Title: PF3D7_0606100, Negative elongation factor E in Plasmodium falciparum [C6KSQ9]

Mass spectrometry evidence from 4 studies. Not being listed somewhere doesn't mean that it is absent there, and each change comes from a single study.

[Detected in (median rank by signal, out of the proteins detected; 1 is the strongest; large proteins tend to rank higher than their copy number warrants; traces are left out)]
- asexual blood stage (Plasmodium falciparum with Homo sapiens): no. 2400 of 5900 (1 study)
- gametocytes: no. 2000 of 4300 (1 study)
- cultured cells: no. 1900 of 3900 (2 studies, 1400 to 2400)
- cultured cells (Plasmodium falciparum with Homo sapiens): no. 1700 of 2500 (1 study)